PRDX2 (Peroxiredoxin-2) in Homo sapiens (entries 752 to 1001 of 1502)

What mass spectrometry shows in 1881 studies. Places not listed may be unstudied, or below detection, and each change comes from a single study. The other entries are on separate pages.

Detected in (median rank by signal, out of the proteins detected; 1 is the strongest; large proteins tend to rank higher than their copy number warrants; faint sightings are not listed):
* inner foreskin [#200 of 580 (1 study)]
* LN-229 cells [#370 of 2000 (2 studies, 320 to 430)]
* OVCAR-3 cells [#720 of 7300 (3 studies, 690 to 1400)]
* H441 cells [#740 of 7600 (3 studies, 710 to 920)]
* ECRF24 cells [#490 of 3300 (1 study)]
* OVCAR-8 cells [#670 of 6000 (3 studies, 530 to 1400)]
* liver sinusoidal endothelial cells [#710 of 6800 (1 study)]
* MRC-5 cells (Homo sapiens with Simian adenovirus Y25 with Severe acute respiratory syndrome coronavirus 2) [#660 of 5900 (1 study)]
* iris [#470 of 2800 (1 study)]
* outer foreskin [#220 of 600 (1 study)]
* testis [#550 of 3900 (2 studies, 250 to 850)]
* gastric tumor tissue [#340 of 1500 (1 study)]
* A-498 cells [#650 of 5300 (2 studies, 650 to 660)]
* HEK293T cells (Homo sapiens with Human immunodeficiency virus 1) [#270 of 890 (1 study)]
* AC16 cells [#720 of 6500 (2 studies, 570 to 870)]
* hair shaft [#190 of 440 (2 studies, 180 to 200)]
* bone marrow stromal stem cells [#540 of 3700 (1 study)]
* HGEK-16 gingival keratinocytes (Homo sapiens with Aggregatibacter aphrophilus) [#520 of 3300 (1 study)]
* lens capsule [#240 of 680 (2 studies, 210 to 260)]
* triple-negative breast cancer cells [#430 of 2300 (1 study)]
* vitreous humor [#220 of 560 (3 studies, 200 to 240)]
* KURAMOCHI cells [#660 of 5100 (1 study)]
* Huh7 cells (Homo sapiens with Poliovirus) [#390 of 1800 (1 study)]
* inner annulus fibrosus [#290 of 970 (1 study)]
* HCC827 cells [#630 of 4500 (2 studies, 420 to 830)]
* internal thoracic artery endothelial cells [#510 of 3000 (1 study)]
* RH36 cells [#610 of 4300 (1 study)]
* HFFF-TERT fibroblasts (Homo sapiens with human cytomegalovirus) [#720 of 5800 (1 study)]
* PEO1 cells [#760 of 6300 (1 study)]
* adipocytes [#580 of 3700 (2 studies, 450 to 720)]
* GAMG cells [#800 of 7000 (2 studies, 600 to 1000)]
* umbilical artery [#210 of 500 (1 study)]
* OCI-Ly1 cells [#850 of 7900 (1 study)]
* pluripotent stem cells [#720 of 5600 (1 study)]
* LN-18 cells [#460 of 2300 (1 study)]
* ileal surface epithelium [#320 of 1100 (1 study)]
* SK-N-SH cells (Homo sapiens with Severe acute respiratory syndrome coronavirus 2) [#660 of 4600 (1 study)]
* blood serum [#200 of 420 (10 studies, middle half 140 to 230)]
* HGEK-16 gingival keratinocytes (Homo sapiens with Aggregatibacter aphrophilus with Aggregatibacter actinomycetemcomitans) [#570 of 3300 (1 study)]
* CHP-212 cells [#430 of 1900 (1 study)]
* white blood cells [#450 of 2100 (2 studies, 39 to 870)]
* H460 cells [#680 of 4800 (2 studies, 470 to 900)]
* blood neutrophils [#610 of 3800 (9 studies, middle half 370 to 1100)]
* NUGC-4 cells [#480 of 2300 (1 study)]
* decidua [#430 of 1900 (1 study)]
* hepatic stellate cells [#810 of 6400 (1 study)]
* SF188 cells [#530 of 2800 (1 study)]
* HGEK-16 gingival keratinocytes [#560 of 3100 (1 study)]
* JJN-3 cells [#930 of 8400 (1 study)]
* myotubes [#520 of 2500 (3 studies, 280 to 1600)]
* valve interstitial cells [#900 of 7600 (1 study)]
* CuFi-5 cells [#630 of 3700 (1 study)]
* NCI-H1568 cells [#880 of 7200 (1 study)]
* breast cell lines [#510 of 2300 (1 study)]
* LX-2 cells [#910 of 7300 (2 studies, 360 to 1500)]
* cerebrospinal fluid [#290 of 750 (25 studies, middle half 170 to 390)]
* HEK293T cells (Homo sapiens with Human immunodeficiency virus 2) [#310 of 810 (1 study)]
* platelets [#610 of 3100 (7 studies, 120 to 1400)]
* PANC-1 and stellate cell co-culture [#510 of 2200 (1 study)]
* CFPAC-1 cells [#510 of 2200 (2 studies, 500 to 530)]
* P12-ICHIKAWA cells [#630 of 3300 (1 study)]
* exhaled breath condensate [#180 of 270 (1 study)]
* BPH1 cells [#440 of 1600 (1 study)]
* ERα-CALUX cells [#760 of 4700 (1 study)]
* blood plasma [#230 of 450 (28 studies, middle half 190 to 290)]
* nucleus pulposus [#320 of 830 (1 study)]
* urine [#440 of 1500 (9 studies, middle half 320 to 500)]
* podocytes [#590 of 2700 (2 studies, 270 to 900)]
* HT-1080 cells [#810 of 5000 (5 studies, 360 to 990)]
* retinal pigment epithelium [#980 of 7100 (1 study)]
* NP/inner annulus fibrosus [#370 of 990 (1 study)]
* MDA-MB-231-LM2 cells [#870 of 5600 (1 study)]
* AC16 cells (Homo sapiens with Severe acute respiratory syndrome coronavirus 2) [#770 of 4400 (1 study)]
* pancreatic ductal adenocarcinoma cells [#440 of 1400 (1 study)]
* SCaBER cells [#860 of 5400 (1 study)]
* bone marrow [#730 of 3800 (2 studies, 350 to 1100)]
* trophectoderm stem cells [#640 of 3000 (1 study)]
* monocyte-derived mature dendritic cells (Homo sapiens with Human alphaherpesvirus 2) [#740 of 3900 (1 study)]
* 1BR3-hTERT cells [#1000 of 7400 (1 study)]
* RERF-LC-KJ cells [#680 of 3300 (1 study)]
* RD cells (Homo sapiens with Enterovirus A71) [#610 of 2600 (1 study)]
* skin dermal-epidermal junction [#370 of 920 (1 study)]
* chorionic villus [#320 of 680 (1 study)]
* HCA2 fibroblasts [#550 of 2000 (1 study)]
* chorionic villi [#420 of 1100 (2 studies, 310 to 530)]
* U-87 MG cells [#890 of 5200 (4 studies, 280 to 1900)]
* HFFF-TERT fibroblasts (Homo sapiens with Human betaherpesvirus 5) [#1000 of 7000 (2 studies, 850 to 1200)]
* monocytes [#670 of 2900 (4 studies, 350 to 1300)]
* intermediate monocytes [#810 of 4100 (1 study)]
* osteosarcoma cells [#1100 of 7100 (1 study)]
* osteoblasts [#1100 of 7100 (1 study)]
* NIH:OVCAR-3 cells [#920 of 4900 (1 study)]
* HK-2 cells (Homo sapiens with Severe acute respiratory syndrome coronavirus 2) [#870 of 4300 (1 study)]
* fibroblasts (Homo sapiens with Murine respirovirus) [#1100 of 7300 (1 study)]
* SU.86.86 cells [#1200 of 7900 (1 study)]
* 143B cells [#920 of 4500 (1 study)]
* lung fibroblasts on scaffold [#270 of 390 (1 study)]
* endothelial cells [#910 of 4300 (1 study)]
* lymphoblastoid cells [#840 of 3600 (2 studies, 750 to 930)]
* NCH82 cells [#720 of 2600 (1 study)]
* Capan-2 cells [#690 of 2400 (3 studies, 570 to 750)]
* myospheres [#700 of 2500 (1 study)]
* amniotic fluid cells [#600 of 1800 (3 studies, 350 to 650)]
* blood platelets [#620 of 1900 (3 studies, 540 to 630)]
* ME-1 cells [#1100 of 5800 (1 study)]
* dermal microvascular endothelial cells [#1200 of 6700 (2 studies, 860 to 1500)]
* urothelial tumoroids [#900 of 3800 (1 study)]
* monocytes (Homo sapiens with Zika virus) [#790 of 2800 (1 study)]
* arterial media [#380 of 670 (1 study)]
* acute myeloid leukemia cells [#980 of 4300 (1 study)]
* mature monocyte-derived dendritic cells (Homo sapiens with human herpesvirus 2) [#920 of 3800 (1 study)]
* Huh7 cells (Homo sapiens with Dengue virus) [#640 of 1800 (1 study)]
* mature monocyte-derived dendritic cells [#930 of 3800 (1 study)]
* trophoblast stem cells [#1000 of 4400 (1 study)]
* proximal tubular epithelial cells [#1200 of 6400 (1 study)]
* neutrophils [#820 of 2900 (5 studies, 300 to 1400)]
* Panc-1 cells [#1100 of 5300 (7 studies, 820 to 1800)]
* monocyte-derived mature dendritic cells (Homo sapiens with Human alphaherpesvirus 1) [#960 of 3900 (1 study)]
* urothelial tumor cells [#940 of 3700 (1 study)]
* mature monocyte-derived dendritic cells (Homo sapiens with human herpesvirus 1) [#950 of 3800 (1 study)]
* glioblastoma stem cells [#840 of 2900 (2 studies, 210 to 1500)]
* NCI-H838 cells [#880 of 3100 (1 study)]
* HSC-6 cells [#910 of 3200 (1 study)]
* MDA-MB-435 cells [#730 of 2000 (1 study)]
* KM12L4a cells [#1200 of 5600 (1 study)]
* D283 Med cells [#1600 of 9600 (1 study)]
* cervical squamous cell carcinoma cells [#1300 of 6300 (1 study)]
* adipose-derived stem cells [#940 of 3100 (1 study)]
* macrophages [#1000 of 3600 (2 studies, 1000 to 1100)]
* meibomian gland carcinoma cells [#1100 of 3800 (1 study)]
* HUVEC-CS cells [#1400 of 5900 (1 study)]
* SUIT-2.028 cells [#740 of 1700 (1 study)]
* ovarian clear cell carcinoma cells [#1400 of 6100 (1 study)]
* bronchoalveolar lavage fluid (Homo sapiens with Severe acute respiratory syndrome coronavirus 2) [#490 of 720 (1 study)]
* naive pluripotent stem cells [#1200 of 4300 (1 study)]
* monocyte-derived macrophages [#1200 of 4300 (9 studies, middle half 880 to 1400)]
* monocyte-derived mature dendritic cells [#1200 of 3900 (1 study)]
* bladder cancer cell lines [#1300 of 4900 (1 study)]
* low-density neutrophils [#1100 of 3200 (1 study)]
* KBM-7 cells [#1700 of 7500 (1 study)]
* SK-MEL-2 cells [#1600 of 6600 (1 study)]
* Flp-In T-REx 293 cells [#1800 of 8300 (1 study)]
* K029A cells [#1600 of 6600 (1 study)]
* HCCLM3 cells [#1600 of 5800 (1 study)]
* Patu-T cells [#1100 of 2800 (1 study)]
* SW1710 cells [#1000 of 2500 (1 study)]
* gingival epithelial cells [#710 of 1100 (1 study)]
* fibroblasts (Homo sapiens with Human betaherpesvirus 5) [#1800 of 6900 (1 study)]
* circulating osteoprogenitor cells [#1200 of 2900 (1 study)]
* SK-MEL-28 cells [#2300 of 11000 (1 study)]
* HFF cells infected with parasites (Toxoplasma gondii with Homo sapiens) [#1500 of 4000 (1 study)]
* H226 cells [#1300 of 3100 (1 study)]
* VM-Cub-1 cells [#1200 of 2400 (1 study)]
* giant cell tumor of bone cells [#2000 of 7000 (1 study)]
* cultured breast cell line [#2000 of 6900 (1 study)]
* ACH-3P cells [#1300 of 2600 (1 study)]
* MD55A3 cells [#2200 of 7700 (1 study)]
* intracellular in epithelial cells (Pseudomonas aeruginosa with Homo sapiens) [#1600 of 4200 (1 study)]
* ACHN cells [#1500 of 3400 (1 study)]
* HL-60 cells [#1800 of 4600 (4 studies, 570 to 3000)]
* urothelial cells [#2300 of 7500 (1 study)]
* Kasumi-1 cells [#1800 of 4500 (3 studies, 1000 to 1900)]
* monocyte-derived dendritic cells [#1200 of 2100 (1 study)]
* BT40 cells [#1800 of 4600 (1 study)]
* dental plaque (microbial community with Homo sapiens) [#1400 of 2500 (1 study)]
* urothelial cells (Homo sapiens with BK polyomavirus) [#2400 of 7500 (1 study)]
* renal proximal tubular epithelial cells [#2500 of 7500 (1 study)]
* renal proximal tubular epithelial cells (Homo sapiens with BK polyomavirus) [#2500 of 7500 (1 study)]
* NCI-H1650 cells [#1800 of 3300 (1 study)]
* Caki-1 cells [#1500 of 2200 (1 study)]
* MNT-1 cells [#2400 of 5800 (2 studies, 1800 to 3000)]
* SCC13 cells [#2200 of 4400 (1 study)]
* N/TERT-1 keratinocytes [#3100 of 6900 (1 study)]
* UT-7 cells [#3000 of 5900 (1 study)]
* SeAx cells [#2400 of 3500 (1 study)]
* HSMM-C3 cells [#2800 of 4100 (1 study)]
* A549 cells (Homo sapiens with Severe acute respiratory syndrome coronavirus 2) [#3000 of 4500 (1 study)]
* DKFZ-BT40 cells [#3400 of 5600 (1 study)]
* LM2 cells [#3900 of 7400 (1 study)]

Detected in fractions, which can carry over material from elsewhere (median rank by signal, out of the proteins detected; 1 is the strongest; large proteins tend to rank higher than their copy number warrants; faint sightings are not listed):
* red blood cells, membrane vesicles [#3 of 410 (1 study)]
* red blood cells, membranes [#6 of 770 (2 studies, 4 to 8)]
* lung, soluble fraction [#14 of 2300 (1 study)]
* blood, depleted of abundant proteins [#10 of 710 (1 study)]
* substantia nigra, neuromelanin granules [#32 of 1800 (1 study)]
* BLaER1 cells, chromatin [#56 of 4800 (1 study)]
* umbilical vein endothelial cells, culture medium [#9 of 120 (1 study)]
* HEK293F cells, cytosol [#46 of 2900 (1 study)]
* neuroblastoma xenograft, plasma membrane [#56 of 4300 (1 study)]
* fetal cortex cerebroids, cellular CHAPS-soluble fraction [#47 of 2700 (1 study)]
* brain, total lysate [#33 of 1100 (1 study)]
* kidney organoids, cellular fraction [#66 of 4100 (1 study)]
* neuroblastoma tumoroids, culture medium [#36 of 1200 (1 study)]
* KE-37 cells, centrosomes [#58 of 3000 (1 study)]
* frontal cortex, aggregate-depleted supernatant [#42 of 1500 (1 study)]
* HEK293 cells, cytosol [#55 of 2200 (2 studies, 23 to 87)]
* hemodialysis filter membrane eluate, eluate [#39 of 1000 (1 study)]
* spinal cord, synaptoneurosomes [#91 of 5500 (1 study)]
* neutrophils, cytosol [#49 of 1500 (1 study)]
* HEK293F cells, cytoplasm [#96 of 5700 (1 study)]
* COLO 205 cells, culture medium [#63 of 2200 (1 study)]
* NCI-H2081 cells, culture medium [#51 of 1400 (1 study)]
* tumoroids, culture medium [#38 of 760 (1 study)]
* brain, extracellular vesicles [#68 of 2400 (2 studies, 50 to 86)]
* seminal plasma, extracellular vesicles [#67 of 2200 (1 study)]
* HepG2 cells, culture medium [#48 of 1100 (1 study)]
* HEK293 cells, soluble fraction [#94 of 4300 (1 study)]
* retina, RIPA buffer extract [#100 of 4600 (1 study)]
* spinal microtissues, culture medium [#44 of 830 (1 study)]
* pancreatic cancer stem cells, culture medium [#57 of 1400 (1 study)]
* MDA-MB-231 cells, cytosol [#100 of 4200 (1 study)]
* RKO cells, culture medium [#74 of 2200 (1 study)]
* pancreatic cancer cells, culture medium [#58 of 1300 (1 study)]
* appendix, lysosome-enriched fraction [#74 of 2100 (1 study)]
* brain white matter, myelin [#110 of 4600 (1 study)]
* LS1034 cells, culture medium [#120 of 5700 (1 study)]
* NBL-S cells, plasma membrane [#110 of 4800 (1 study)]
* liver, RIPA-soluble fraction [#77 of 2200 (1 study)]
* apoptotic bodies, extracellular vesicles [#79 of 2200 (1 study)]
* frontal cortex, high-speed pellet [#55 of 1100 (1 study)]
* THP-1 cells, culture medium [#74 of 2000 (1 study)]
* BxPC-3 cells, culture medium [#88 of 2600 (1 study)]
* LNCaP cells, extracellular vesicles [#110 of 3800 (1 study)]
* liver, S9 fraction [#51 of 850 (1 study)]
* DOK cells, migrasomes [#85 of 2300 (1 study)]
* C-33 A cells, cytoplasm [#88 of 2300 (1 study)]
* pancreatic ductal adenocarcinoma cells, secretome [#100 of 3100 (1 study)]
* colorectal cancer organoids, culture medium [#110 of 3700 (1 study)]
* 3D bone model, culture medium [#91 of 2300 (1 study)]
* NB-EBC1 cells, plasma membrane [#140 of 5000 (1 study)]
* SW480 cells, culture medium [#120 of 3700 (2 studies, 66 to 170)]
* hippocampus, lysis buffer extract [#130 of 4300 (1 study)]
* retina, lysis buffer extract [#130 of 4400 (1 study)]
* MIA PaCa-2 cells, soluble fraction [#93 of 2000 (1 study)]
* angular gyrus, Sarkosyl-soluble fraction [#130 of 4000 (1 study)]
* NGP cells, plasma membrane [#160 of 5500 (1 study)]
* iPSC-derived astrocytes, culture medium [#120 of 3100 (1 study)]
* NCCIT cells, membranes [#130 of 3400 (1 study)]
* LoVo cells, culture medium [#100 of 2100 (1 study)]
* Caco-2 cells, culture medium [#100 of 2100 (2 studies, 100 to 110)]
* kidney organoids, extracellular matrix [#140 of 3500 (1 study)]
* stromal vascular fraction, extracellular vesicles [#48 of 390 (1 study)]
* HT-29 cells, culture medium [#120 of 2200 (1 study)]
* lung, insoluble fraction [#94 of 1400 (1 study)]
* induced pluripotent stem cells, culture medium [#100 of 1600 (1 study)]
* PC-3 cells, extracellular vesicles [#130 of 2300 (2 studies, 82 to 170)]
* adipose-derived mesenchymal stromal cells, culture medium [#160 of 3700 (2 studies, 92 to 230)]
* IMR-90 cells, soluble fraction [#230 of 7100 (1 study)]
* liver, RIPA-insoluble fraction [#110 of 1600 (1 study)]
* skin, amyloid fibril extract [#120 of 1900 (1 study)]
* skin, cellular extract [#110 of 1500 (1 study)]